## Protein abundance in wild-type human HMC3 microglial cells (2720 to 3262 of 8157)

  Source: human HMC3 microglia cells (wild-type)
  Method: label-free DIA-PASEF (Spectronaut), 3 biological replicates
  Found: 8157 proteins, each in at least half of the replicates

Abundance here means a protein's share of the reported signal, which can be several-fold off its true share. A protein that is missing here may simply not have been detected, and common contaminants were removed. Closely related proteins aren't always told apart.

gene	description	amount (ppm)
CDC40	Pre-mRNA-processing factor 17	62
AKAP8	A-kinase anchor protein 8	62
KNSTRN	Small kinetochore-associated protein	62
NARS2	Asparaginyl-tRNA synthetase	62
RBM12B	RNA-binding protein 12B	62
PTPN13	Tyrosine-protein phosphatase non-receptor type 13	62
P3H3	Prolyl 3-hydroxylase 3	62
LMAN2	Vesicular integral-membrane protein VIP36	62
SSU72	RNA polymerase II subunit A C-terminal domain phosphatase SSU72	62
FASTKD5	FAST kinase domain-containing protein 5, mitochondrial	62
C9orf78	Splicing factor C9orf78	62
NCBP2	Nuclear cap-binding protein subunit 2	61
PTTG1/PTTG2	Securin	61
RAB23	Ras-related protein Rab-23	61
PARP9	Protein mono-ADP-ribosyltransferase PARP9	61
CHD3	Chromodomain-helicase-DNA-binding protein 3	61
SLC12A2	Solute carrier family 12 member 2	61
RPRD2	Regulation of nuclear pre-mRNA domain-containing protein 2	61
TTK	Dual specificity protein kinase TTK	61
CPNE2	Copine-2	61
SLC2A1	Solute carrier family 2, facilitated glucose transporter member 1	61
TRIAP1	TP53-regulated inhibitor of apoptosis 1	61
XPO7	Exportin-7	61
TUBGCP3	Gamma-tubulin complex component 3	61
CLPTM1L	Lipid scramblase CLPTM1L	61
ATR	Serine/threonine-protein kinase ATR	61
SHPK	Sedoheptulokinase	61
SR-A1	Serine arginine-rich pre-mRNA splicing factor SR-A1, isoform CRA_a	61
PSMB9	Proteasome subunit beta type-9	61
POLR1A	DNA-directed RNA polymerase I subunit RPA1	61
LIMD2	LIM domain-containing protein 2	61
DLG1	Disks large homolog 1	61
GEMIN2	Gem-associated protein 2	60
LAMTOR1	Ragulator complex protein LAMTOR1	60
AP3S1	AP-3 complex subunit sigma-1	60
EHBP1	EH domain-binding protein 1	60
CWC15	Spliceosome-associated protein CWC15 homolog	60
TAF6	Transcription initiation factor TFIID subunit 6	60
MORC3	MORC family CW-type zinc finger protein 3	60
AGK	Acylglycerol kinase, mitochondrial	60
PPFIBP1	Liprin-beta-1	60
Q96DP0	NADH dehydrogenase [ubiquinone] flavoprotein 3, mitochondrial	60
MOCS2	Molybdopterin synthase catalytic subunit	60
CEMIP2	Cell surface hyaluronidase CEMIP2	60
MCMBP	Mini-chromosome maintenance complex-binding protein	60
SMNDC1	Survival of motor neuron-related-splicing factor 30	60
TOLLIP	Toll-interacting protein	60
RCC1L	RCC1-like G exchanging factor-like protein	60
RTN3	Reticulon-3	60
AK3	GTP:AMP phosphotransferase AK3, mitochondrial	60
NACC1	Nucleus accumbens-associated protein 1	60
TIMM8B	Mitochondrial import inner membrane translocase subunit Tim8 B	60
GPX7	Glutathione peroxidase 7	60
SLC25A24	Mitochondrial adenyl nucleotide antiporter SLC25A24	60
LSM6	U6 snRNA-associated Sm-like protein LSm6	60
CHTOP	Chromatin target of PRMT1 protein	60
RAB35	Ras-related protein Rab-35	60
GNL3L	Guanine nucleotide-binding protein-like 3-like protein	60
ZMYND8	MYND-type zinc finger-containing chromatin reader ZMYND8	60
QSOX2	Sulfhydryl oxidase 2	60
DLG5	Disks large homolog 5	60
IGF2R	Cation-independent mannose-6-phosphate receptor	60
SNAPIN	SNARE-associated protein Snapin	60
AKT1	RAC-alpha serine/threonine-protein kinase	60
TRRAP	Transformation/transcription domain associated protein	60
CNRIP1	CB1 cannabinoid receptor-interacting protein 1	60
LARP7	La-related protein 7	59
ZMPSTE24	CAAX prenyl protease 1 homolog	59
MED16	Mediator of RNA polymerase II transcription subunit 16	59
CCDC25	Coiled-coil domain-containing protein 25	59
WASHC3	WASH complex subunit 3	59
GPATCH4	G patch domain-containing protein 4	59
BRAP	BRCA1-associated protein	59
ATP6V1B1	V-type proton ATPase subunit B, kidney isoform	59
LAMTOR5	Ragulator complex protein LAMTOR5	59
GSDME	Gasdermin-E	59
IGFBP7	Insulin-like growth factor-binding protein 7	59
FOXRED1	FAD-dependent oxidoreductase domain-containing protein 1	59
SRCAP	Helicase SRCAP	59
HOOK3	Protein Hook homolog 3	59
LACTB2	Endoribonuclease LACTB2	59
ZWILCH	Protein zwilch homolog	59
WDR4	tRNA (guanine-N(7)-)-methyltransferase non-catalytic subunit WDR4	59
CASK	Peripheral plasma membrane protein CASK	59
TRMT5	tRNA (guanine(37)-N(1))-methyltransferase	59
GLIPR2	Golgi-associated plant pathogenesis-related protein 1	59
STK38	Serine/threonine-protein kinase 38	59
WFS1	Wolframin	59
PNPLA6	Patatin-like phospholipase domain-containing protein 6	59
PGAM5	Serine/threonine-protein phosphatase PGAM5, mitochondrial	59
HIRIP3	HIRA-interacting protein 3	59
CRAT	Carnitine O-acetyltransferase	59
DIMT1	Dimethyladenosine transferase	59
UACA	Uveal autoantigen with coiled-coil domains and ankyrin repeats	59
PIN1	Peptidyl-prolyl cis-trans isomerase NIMA-interacting 1	58
MKKS	Alternative protein MKKS	58
ALDH4A1	Delta-1-pyrroline-5-carboxylate dehydrogenase, mitochondrial	58
MAP3K20	Mitogen-activated protein kinase kinase kinase 20	58
SIRT5	NAD-dependent protein deacylase sirtuin-5, mitochondrial	58
MCFD2	Multiple coagulation factor deficiency protein 2	58
ATPAF1	ATP synthase mitochondrial F1 complex assembly factor 1	58
CPT2	Carnitine O-palmitoyltransferase 2, mitochondrial	58
AAGAB	Alpha- and gamma-adaptin-binding protein p34	58
ANAPC4	Anaphase-promoting complex subunit 4	58
TRIP10	Cdc42-interacting protein 4	58
DDX56	Probable ATP-dependent RNA helicase DDX56	58
MAP4K4	Mitogen-activated protein kinase kinase kinase kinase 4	58
CNPY3	Protein canopy homolog 3	58
MICAL3	[F-actin]-monooxygenase MICAL3	58
SKP2	S-phase kinase-associated protein 2	58
KIF1B	Kinesin-like protein KIF1B	58
ISG20L2	Interferon-stimulated 20 kDa exonuclease-like 2	58
ALDH6A1	Methylmalonate-semialdehyde/malonate-semialdehyde dehydrogenase [acylating], mitochondrial	58
CNBP	CCHC-type zinc finger nucleic acid binding protein	58
URB2	Unhealthy ribosome biogenesis protein 2 homolog	58
MYCBP	c-Myc-binding protein	58
ZGPAT	Zinc finger CCCH-type with G patch domain-containing protein	58
TOM1L2	TOM1-like protein 2	58
HTT	Huntingtin	58
GSPT2	Eukaryotic peptide chain release factor GTP-binding subunit ERF3B	58
CTSZ	Cathepsin Z	58
AGL	Glycogen debranching enzyme	57
NCOR2	Nuclear receptor corepressor 2	57
TGOLN2	Trans-Golgi network integral membrane protein 2	57
TRAPPC4	Trafficking protein particle complex subunit 4	57
MIER1	Mesoderm induction early response protein 1	57
PMVK	Phosphomevalonate kinase	57
A0A1W2PRB8	Cofactor required for Sp1 transcriptional activation subunit 6	57
DDX19A	ATP-dependent RNA helicase DDX19A	57
APPL1	DCC-interacting protein 13-alpha	57
RAB5A	Ras-related protein Rab-5A	57
MFAP1	Microfibrillar-associated protein 1	57
TARS2	Threonine--tRNA ligase, mitochondrial	57
PGLS	6-phosphogluconolactonase	57
A8K0B6	ceramidase	57
SBNO1	Protein strawberry notch homolog 1	57
DKFZp686L0872	Uncharacterized protein DKFZp686L0872	57
GLYR1	Cytokine-like nuclear factor N-PAC	57
CORO7	Coronin-7	57
AURKB	Aurora kinase B	57
TUBG1	Tubulin gamma-1 chain	57
MRI1	Methylthioribose-1-phosphate isomerase	57
ARL8B	ADP-ribosylation factor-like protein 8B	57
TRAPPC3	Trafficking protein particle complex subunit 3	57
A8K6A2	cDNA FLJ77317, highly similar to Homo sapiens retinoblastoma binding protein 7 (RBBP7), mRNA	57
ARMCX3	Armadillo repeat-containing X-linked protein 3	57
TPRKB	EKC/KEOPS complex subunit TPRKB	57
STXBP1	Syntaxin-binding protein 1	57
VPS35L	VPS35 endosomal protein-sorting factor-like	57
DDX55	ATP-dependent RNA helicase DDX55	57
CPSF3	Cleavage and polyadenylation specificity factor subunit 3	57
TMEM201	Transmembrane protein 201	57
IFI35	Interferon-induced 35 kDa protein	57
ACOX3	Peroxisomal acyl-coenzyme A oxidase 3	57
ATP2C1	Calcium-transporting ATPase type 2C member 1	57
HEXIM1	Protein HEXIM1	56
CHTF18	Chromosome transmission fidelity protein 18 homolog	56
TICAM2/TMED7	TIR domain-containing adapter molecule 2	56
DEGS1	Sphingolipid delta(4)-desaturase DES1	56
GGA2	ADP-ribosylation factor-binding protein GGA2	56
TOMM40	Mitochondrial import receptor subunit TOM40 homolog	56
ANXA8L1	Annexin A8-like protein 1	56
EPN2	Epsin 2, isoform CRA_a	56
ABCB7	Iron-sulfur clusters transporter ABCB7, mitochondrial	56
NT5DC2	5'-nucleotidase domain-containing protein 2	56
UFSP2	Ufm1-specific protease 2	56
NUFIP2	FMR1-interacting protein NUFIP2	56
DCAF7	DDB1- and CUL4-associated factor 7	56
COMMD4	COMM domain-containing protein 4	56
TXNRD2	thioredoxin-disulfide reductase	56
MRPL16	Large ribosomal subunit protein uL16m	56
FBXO7	F-box only protein 7	56
SPCS3	Signal peptidase complex subunit 3	56
ITSN2	ITSN2	56
AP1S2	AP-1 complex subunit sigma-2	56
KCMF1	E3 ubiquitin-protein ligase KCMF1	56
EHMT2	Histone-lysine N-methyltransferase EHMT2	56
AFDN	Afadin, adherens junction formation factor	56
VPS37B	Vacuolar protein sorting-associated protein 37B	56
WRAP53	Telomerase Cajal body protein 1	56
EIPR1	EARP and GARP complex-interacting protein 1	56
ARHGAP17	Rho GTPase-activating protein 17	56
CHCHD2	Coiled-coil-helix-coiled-coil-helix domain-containing protein 2	56
RALB	Ras-related protein Ral-B	56
APP	Amyloid-beta precursor protein	56
CSPG4	Chondroitin sulfate proteoglycan 4	56
CHD2	Chromodomain-helicase-DNA-binding protein 2	56
NCOA5	Nuclear receptor coactivator 5	56
ARHGDIB	Rho GDP-dissociation inhibitor 2	56
SPDL1	Protein Spindly	56
PTPMT1	Phosphatidylglycerophosphatase and protein-tyrosine phosphatase 1	56
HECTD1	E3 ubiquitin-protein ligase HECTD1	56
FSTL1	Follistatin-related protein 1	56
ROMO1	Reactive oxygen species modulator 1	56
RSRC2	Arginine/serine-rich coiled-coil protein 2	56
BRD3	Bromodomain-containing protein 3	56
MARK3	MAP/microtubule affinity-regulating kinase 3	56
PCM1	Pericentriolar material 1 protein	56
TAB1	TGF-beta-activated kinase 1 and MAP3K7-binding protein 1	56
CERT1	Ceramide transfer protein	56
COX2	Cytochrome c oxidase subunit 2	56
PATL1	Protein PAT1 homolog 1	56
PIK3R2	Phosphatidylinositol 3-kinase regulatory subunit beta	55
UBE3A	Ubiquitin-protein ligase E3A	55
NMNAT1	Nicotinamide/nicotinic acid mononucleotide adenylyltransferase 1	55
PPIC	Peptidyl-prolyl cis-trans isomerase C	55
TAF9	Transcription initiation factor TFIID subunit 9	55
URB1	Nucleolar pre-ribosomal-associated protein 1	55
ZFC3H1	Zinc finger C3H1 domain-containing protein	55
HS1BP3	HCLS1-binding protein 3	55
CYRIA	CYFIP-related Rac1 interactor A	55
THOP1	Thimet oligopeptidase	55
PIGU	GPI-anchor transamidase component PIGU	55
PDE12	2',5'-phosphodiesterase 12	55
LRWD1	Leucine-rich repeat and WD repeat-containing protein 1	55
ARFGEF1	Brefeldin A-inhibited guanine nucleotide-exchange protein 1	55
WDR70	WD repeat-containing protein 70	55
PMF1	Polyamine-modulated factor 1	55
STK25	Serine/threonine-protein kinase 25	55
USP4	Ubiquitin carboxyl-terminal hydrolase 4	55
TNPO2	Transportin-2	55
RHEB	GTP-binding protein Rheb	55
DCAF12L1	DDB1- and CUL4-associated factor 12-like protein 1	55
MEPCE	7SK snRNA methylphosphate capping enzyme	55
LAYN	Layilin	55
DNTTIP2	Deoxynucleotidyltransferase terminal-interacting protein 2	55
VRK1	VRK serine/threonine kinase 1	55
FAIM	Fas apoptotic inhibitory molecule 1	55
MBOAT7	Membrane-bound acylglycerophosphatidylinositol O-acyltransferase MBOAT7	55
CKMT1A	Creatine kinase U-type, mitochondrial	55
SNX9	Sorting nexin-9	54
VAC14	Protein VAC14 homolog	54
PPP4R2	Serine/threonine-protein phosphatase 4 regulatory subunit 2	54
CCDC86	Coiled-coil domain-containing protein 86	54
TBCC	Tubulin-specific chaperone C	54
ZFYVE26	Zinc finger FYVE domain-containing protein 26	54
DIAPH3	Protein diaphanous homolog 3	54
SH3GLB1	Endophilin-B1	54
APOO	MICOS complex subunit MIC26	54
DCUN1D1	DCN1-like protein 1	54
PPP3R1	Protein phosphatase 3 regulatory subunit B, alpha	54
USP28	Ubiquitin carboxyl-terminal hydrolase 28	54
LIG3	DNA ligase 3	54
CLASP1	CLIP-associating protein 1	54
RNF25	E3 ubiquitin-protein ligase RNF25	54
FLAD1	FAD synthase	54
MARCKSL1	MARCKS-related protein	54
MRPS23	Small ribosomal subunit protein mS23	54
PTBP3	Polypyrimidine tract-binding protein 3	54
CREG1	Protein CREG1	54
CREB1	Cyclic AMP-responsive element-binding protein 1	54
MIA3	Transport and Golgi organization protein 1 homolog	54
MYO6	Unconventional myosin-VI	53
MSI2	RNA-binding protein Musashi homolog 2	53
ATPAF2	ATP synthase mitochondrial F1 complex assembly factor 2	53
MRPL47	Large ribosomal subunit protein uL29m	53
MFN2	Mitofusin-2	53
TSEN34	tRNA-splicing endonuclease subunit Sen34	53
MRPL19	Large ribosomal subunit protein bL19m	53
SCOC	Short coiled-coil protein	53
RUSF1	RUS family member 1	53
RNMT	mRNA cap guanine-N(7) methyltransferase	53
MIX23	Protein MIX23	53
ERI3	ERI1 exoribonuclease 3	53
BAG4	BAG family molecular chaperone regulator 4	53
PPP1R21	Protein phosphatase 1 regulatory subunit 21	53
A8K900	Mitochondrial GTPase 1	53
RABGGTB	Geranylgeranyl transferase type-2 subunit beta	53
SETDB1	Histone-lysine N-methyltransferase SETDB1	53
EFNB2	Ephrin-B2	53
MVB12A	Multivesicular body subunit 12A	53
MLH1	DNA mismatch repair protein Mlh1	53
TRIM32	E3 ubiquitin-protein ligase TRIM32	53
TBC1D4	TBC1 domain family member 4	53
ADD3	Gamma-adducin	53
CENPF	Centromere protein F	53
BIRC6	Dual E2 ubiquitin-conjugating enzyme/E3 ubiquitin-protein ligase BIRC6	53
PPIL2	RING-type E3 ubiquitin-protein ligase PPIL2	53
PSME4	Proteasome activator complex subunit 4	53
KLC2	Kinesin light chain 2	53
CTSL	Procathepsin L	53
AXL	Tyrosine-protein kinase receptor UFO	53
MRPL23	Large ribosomal subunit protein uL23m	53
MRPS35	Small ribosomal subunit protein mS35	53
TMEM43	Transmembrane protein 43	53
SHCBP1	SHC SH2-domain binding protein 1, isoform CRA_a	53
ZNF281	Zinc finger protein 281	53
RABL6	Rab-like protein 6	53
PBXIP1	Pre-B-cell leukemia transcription factor-interacting protein 1	53
TSG101	Tumor susceptibility gene 101 protein	53
COA3	Cytochrome c oxidase assembly factor 3 homolog, mitochondrial	53
RAB21	Ras-related protein Rab-21	53
HADH	Hydroxyacyl-CoA dehydrogenase	53
NCAPG2	Condensin-2 complex subunit G2	52
TFCP2	Alpha-globin transcription factor CP2	52
UBL7	Ubiquitin-like protein 7	52
SPATS2	Spermatogenesis-associated serine-rich protein 2	52
FBLN1	Fibulin-1	52
PPP1R2	Protein phosphatase inhibitor 2	52
CHMP6	Charged multivesicular body protein 6	52
SP110	Sp110 nuclear body protein	52
GOLGA3	Golgin subfamily A member 3	52
PWP1	Periodic tryptophan protein 1 homolog	52
EP300	Histone acetyltransferase p300	52
DNM1	Dynamin 1	52
CDK13	Cyclin-dependent kinase 13	52
POGLUT2	Protein O-glucosyltransferase 2	52
WRNIP1	ATPase WRNIP1	52
RNASEH2A	Ribonuclease H2 subunit A	52
MAPRE3	Microtubule-associated protein RP/EB family member 3	52
B3KXN9	cDNA FLJ45793 fis, clone NT2RI2009233	52
TAF4	Transcription initiation factor TFIID subunit 4	52
PLBD2	Putative phospholipase B-like 2	52
SRR	Serine racemase	52
GSTT2/GSTT2B	Glutathione S-transferase theta-2	52
RNASET2	Ribonuclease T2	52
OCIAD2	OCIA domain-containing protein 2	52
RBPJ	Recombining binding protein suppressor of hairless	52
UBR7	Putative E3 ubiquitin-protein ligase UBR7	52
EDC3	Enhancer of mRNA-decapping protein 3	52
NUMB	Protein numb homolog	52
VPS51	Vacuolar protein sorting-associated protein 51 homolog	52
EPB41L5	Band 4.1-like protein 5	52
GNA12	Guanine nucleotide-binding protein subunit alpha-12	52
MCCC1	Methylcrotonoyl-CoA carboxylase subunit alpha, mitochondrial	52
SMPD1	Sphingomyelin phosphodiesterase	52
MED4	Mediator of RNA polymerase II transcription subunit 4	52
UBE2E3	Ubiquitin-conjugating enzyme E2 E3	52
PANK4	4'-phosphopantetheine phosphatase	52
STRN	Striatin	52
SMTN	Smoothelin	52
DSN1	Kinetochore-associated protein DSN1 homolog	52
MOCS3	Adenylyltransferase and sulfurtransferase MOCS3	52
NUDT1	Oxidized purine nucleoside triphosphate hydrolase	52
NEXN	Nexilin	51
CHEK1	Serine/threonine-protein kinase Chk1	51
POTEJ	POTE ankyrin domain family member J	51
THOC5	THO complex subunit 5	51
DHRS7B	Dehydrogenase/reductase SDR family member 7B	51
TAF12	Transcription initiation factor TFIID subunit 12	51
TRAF2	TNF receptor-associated factor 2	51
NDUFA11	NADH dehydrogenase [ubiquinone] 1 alpha subcomplex subunit 11	51
PSMB8	Proteasome subunit beta type-8	51
SPAG5	Sperm-associated antigen 5	51
LSM14A	Protein LSM14 homolog A	51
RCOR1	REST corepressor 1	51
PITPNA	Phosphatidylinositol transfer protein alpha isoform	51
SUFU	Suppressor of fused homolog	51
CTPS2	CTP synthase 2	51
SPO11	Meiotic recombination protein SPO11	51
CEP152	Centrosomal protein of 152 kDa	51
PHC3	Polyhomeotic-like protein 3	51
DHX40	Probable ATP-dependent RNA helicase DHX40	51
HRAS	GTPase HRas	51
RNASEH2C	Ribonuclease H2 subunit C	51
PSMD10	26S proteasome non-ATPase regulatory subunit 10	51
CANT1	Soluble calcium-activated nucleotidase 1	51
KAT7	Histone acetyltransferase KAT7	51
LSM8	U6 snRNA-associated Sm-like protein LSm8	51
ADAM9	Disintegrin and metalloproteinase domain-containing protein 9	51
NSL1	Kinetochore-associated protein NSL1 homolog	51
CNOT7	CCR4-NOT transcription complex subunit 7	51
MAP2K4	Dual specificity mitogen-activated protein kinase kinase 4	51
BRD8	Bromodomain-containing protein 8	51
NDUFB4	NADH dehydrogenase [ubiquinone] 1 beta subcomplex subunit 4	51
LYRM7	Complex III assembly factor LYRM7	51
ABHD11	sn-1-specific diacylglycerol lipase ABHD11	50
TBPL1	TATA box-binding protein-like 1	50
RREB1	Ras-responsive element-binding protein 1	50
PPP4R1	Serine/threonine-protein phosphatase 4 regulatory subunit 1	50
YIF1A	Protein YIF1A	50
MEN1	Menin	50
CCT6B	T-complex protein 1 subunit zeta-2	50
IMP4	U3 small nucleolar ribonucleoprotein protein IMP4	50
CCN1	CCN family member 1	50
DLGAP5	Disks large-associated protein 5	50
FADD	FAS-associated death domain protein	50
MNAT1	CDK-activating kinase assembly factor MAT1	50
POGZ	Pogo transposable element with ZNF domain	50
CHAF1A	Chromatin assembly factor 1 subunit A	50
FTSJ1	Putative tRNA (cytidine(32)/guanosine(34)-2'-O)-methyltransferase	50
ACOT8	Acyl-coenzyme A thioesterase 8	50
UBE2H	Ubiquitin-conjugating enzyme E2 H	50
UCK1	Uridine-cytidine kinase 1	50
RNF2	E3 ubiquitin-protein ligase RING2	50
NUBP1	Cytosolic Fe-S cluster assembly factor NUBP1	50
RRM2B	Ribonucleoside-diphosphate reductase subunit M2 B	50
ISCU	Iron-sulfur cluster assembly enzyme ISCU	50
SCAMP1	Secretory carrier-associated membrane protein 1	50
FAR1	Fatty acyl-CoA reductase 1	50
CDC42EP3	Cdc42 effector protein 3	50
CENPK	Centromere protein K	50
NPC1	NPC intracellular cholesterol transporter 1	50
ARMC1	Armadillo repeat-containing protein 1	50
SDAD1	Protein SDA1 homolog	50
CHID1	Chitinase domain-containing protein 1	50
MED12	Mediator of RNA polymerase II transcription subunit 12	50
PMM1	Phosphomannomutase 1	50
ATP6V1F	V-type proton ATPase subunit F	50
EDARADD	phosphopyruvate hydratase	50
LNPEP	Leucyl-cystinyl aminopeptidase	50
TRIP11	Thyroid receptor-interacting protein 11	50
WWP2	NEDD4-like E3 ubiquitin-protein ligase WWP2	50
DCTN3	Dynactin subunit 3	50
CDKAL1	Threonylcarbamoyladenosine tRNA methylthiotransferase	49
XPO4	Exportin-4	49
ZWINT	ZW10 interactor, isoform CRA_b	49
MDC1	Mediator of DNA damage checkpoint protein 1	49
SARM1	NAD(+) hydrolase SARM1	49
GIT1	ARF GTPase-activating protein GIT1	49
EED	Embryonic ectoderm development	49
CRLF3	Cytokine receptor-like factor 3	49
RBBP6	E3 ubiquitin-protein ligase RBBP6	49
MAP2K3	Dual specificity mitogen-activated protein kinase kinase 3	49
IFIT5	Interferon-induced protein with tetratricopeptide repeats 5	49
ARPC5L	Actin-related protein 2/3 complex subunit 5-like protein	49
AKR1B10	Aldo-keto reductase family 1 member B10	49
VPS53	Vacuolar protein sorting-associated protein 53 homolog	49
UBA5	Ubiquitin-like modifier-activating enzyme 5	49
NIT1	Deaminated glutathione amidase	49
PAK4	Serine/threonine-protein kinase PAK 4	49
HEATR6	HEAT repeat-containing protein 6	49
MRPS12	Small ribosomal subunit protein uS12m	49
KCTD14	BTB/POZ domain-containing protein KCTD14	49
TRMT1	tRNA (guanine(26)-N(2))-dimethyltransferase	49
WDFY1	WD repeat and FYVE domain-containing protein 1	49
PAAF1	Proteasomal ATPase-associated factor 1	49
POLE	DNA polymerase epsilon catalytic subunit A	49
PDIA5	Protein disulfide-isomerase A5	49
A8K3W9	cDNA FLJ77842	49
ECSIT	Evolutionarily conserved signaling intermediate in Toll pathway, mitochondrial	49
MRPL48	Large ribosomal subunit protein mL48	49
MED19	Mediator of RNA polymerase II transcription subunit 19	49
MAP1LC3B2/MAP1LC3B	Microtubule-associated protein 1 light chain 3 beta 2	49
BCS1L	Mitochondrial chaperone BCS1	49
RBM34	RNA-binding protein 34	49
HPF1	Histone PARylation factor 1	49
MICU2	Calcium uptake protein 2, mitochondrial	49
PHLDB2	Pleckstrin homology-like domain family B member 2	49
BICD2	Protein bicaudal D homolog 2	48
EPHX1	Epoxide hydrolase 1	48
ZNF428	Zinc finger protein 428	48
HSPA13	Heat shock 70 kDa protein 13	48
ASRGL1	Isoaspartyl peptidase/L-asparaginase	48
DDX28	Probable ATP-dependent RNA helicase DDX28	48
PLIN2	Perilipin-2	48
PDCD4	Programmed cell death protein 4	48
GATD1	Glutamine amidotransferase-like class 1 domain-containing protein 1	48
GOLGA4	Golgin subfamily A member 4	48
ESF1	ESF1 homolog	48
SPAG1	Sperm-associated antigen 1	48
MTMR2	Phosphatidylinositol-3,5-bisphosphate 3-phosphatase MTMR2	48
TATDN1	Deoxyribonuclease TATDN1	48
BPNT2	Golgi-resident adenosine 3',5'-bisphosphate 3'-phosphatase	48
VTI1B	Vesicle transport through interaction with t-SNAREs homolog 1B	48
RAB29	Ras-related protein Rab-7L1	48
CMAS	N-acylneuraminate cytidylyltransferase	48
GMPR2	GMP reductase 2	48
PCCA	Propionyl-CoA carboxylase alpha chain, mitochondrial	48
LGALS3	Galectin-3	48
SCRN3	SCRN3 protein	48
PRKAB1	5'-AMP-activated protein kinase subunit beta-1	48
WDR11	WD repeat-containing protein 11	48
SHC1	SHC-transforming protein 1	48
COX5B	Cytochrome c oxidase subunit 5B, mitochondrial	48
DHX37	Probable ATP-dependent RNA helicase DHX37	48
CSRP2	Cysteine and glycine-rich protein 2	48
UBR5	E3 ubiquitin-protein ligase UBR5	48
SLC12A9	Solute carrier family 12 member 9	48
NDUFA6	NADH dehydrogenase [ubiquinone] 1 alpha subcomplex subunit 6	48
UIMC1	BRCA1-A complex subunit RAP80	47
ZC3H11A	Zinc finger CCCH domain-containing protein 11A	47
FCF1	rRNA-processing protein FCF1 homolog	47
EMC2	ER membrane protein complex subunit 2	47
TRIM27	Zinc finger protein RFP	47
EIF2B5	Translation initiation factor eIF2B subunit epsilon	47
LSM7	U6 snRNA-associated Sm-like protein LSm7	47
HMMR	Hyaluronan mediated motility receptor	47
VPS25	Vacuolar protein-sorting-associated protein 25	47
SPCS1	Signal peptidase complex subunit 1	47
YTHDC2	3'-5' RNA helicase YTHDC2	47
TIMELESS	Protein timeless homolog	47
PIP4K2C	Phosphatidylinositol 5-phosphate 4-kinase type-2 gamma	47
SPATS2L	SPATS2-like protein	47
GRK2	Beta-adrenergic receptor kinase 1	47
VAMP7	Vesicle-associated membrane protein 7	47
INTS14	Integrator complex subunit 14	47
LRPAP1	Alpha-2-macroglobulin receptor-associated protein	47
TSR2	Pre-rRNA-processing protein TSR2 homolog	47
STT3B	Dolichyl-diphosphooligosaccharide--protein glycosyltransferase subunit STT3B	47
B4DJ63	Serine hydroxymethyltransferase	47
NKRF	NFKB repressing factor	47
XPA	DNA repair protein complementing XP-A cells	47
BCAP31	B-cell receptor-associated protein 31	47
SFRP1	Secreted frizzled-related protein 1	47
BLTP3A	Bridge-like lipid transfer protein family member 3A	47
POLR3C	DNA-directed RNA polymerase III subunit RPC3	47
RAP2B	Ras-related protein Rap-2b	47
ARFIP2	Arfaptin-2	47
UTP25	U3 small nucleolar RNA-associated protein 25 homolog	47
NUDT9	ADP-ribose pyrophosphatase, mitochondrial	47
OCRL	Inositol polyphosphate 5-phosphatase OCRL	47
APBB1	Amyloid beta precursor protein binding family B member 1	47
C1orf122	Uncharacterized protein C1orf122	47
SUN1	SUN domain-containing protein 1	47
KYAT3	Kynurenine--oxoglutarate transaminase 3	47
CD2BP2	CD2 antigen cytoplasmic tail-binding protein 2	47
ZMYM3	Zinc finger MYM-type protein 3	47
TAF10	Transcription initiation factor TFIID subunit 10	47
THBS2	Thrombospondin-2	47
MRPS2	Small ribosomal subunit protein uS2m	47
RIPK2	Receptor-interacting serine/threonine-protein kinase 2	47
DDX41	Probable ATP-dependent RNA helicase DDX41	47
PHC2	Polyhomeotic-like protein 2	47
HERC4	Probable E3 ubiquitin-protein ligase HERC4	47
EP400	E1A-binding protein p400	47
WASHC2A	WASH complex subunit 2A	46
GTF2H1	General transcription factor IIH subunit 1	46
PHKA2	Phosphorylase b kinase regulatory subunit alpha, liver isoform	46
NAA35	N-alpha-acetyltransferase 35, NatC auxiliary subunit	46
C11orf68	UPF0696 protein C11orf68	46
SYNGR2	Synaptogyrin-2	46
STRBP	Spermatid perinuclear RNA-binding protein	46
EIF4E2	Eukaryotic translation initiation factor 4E type 2	46
CTNNAL1	Alpha-catulin	46
RBM19	Probable RNA-binding protein 19	46
ATG7	Ubiquitin-like modifier-activating enzyme ATG7	46
AJUBA	LIM domain-containing protein ajuba	46
EPS15	Epidermal growth factor receptor substrate 15	46
NDC1	Nucleoporin NDC1	46
RNGTT	mRNA-capping enzyme	46
COMMD3-BMI1	COMMD3-BMI1 readthrough	46
SYNRG	Synergin gamma	46
NIPSNAP2	Protein NipSnap homolog 2	46
NOP53	Ribosome biogenesis protein NOP53	46
D2HGDH	D-2-hydroxyglutarate dehydrogenase, mitochondrial	46
TSEN15	tRNA-splicing endonuclease subunit Sen15	46
MRPS26	Small ribosomal subunit protein mS26	46
C6orf11	Chromosome 6 open reading frame 11	46
PPM1A	Protein phosphatase 1A	46
SRI	Sorcin	46
OTUD6B	Deubiquitinase OTUD6B	46
ASMTL	Probable bifunctional dTTP/UTP pyrophosphatase/methyltransferase protein	46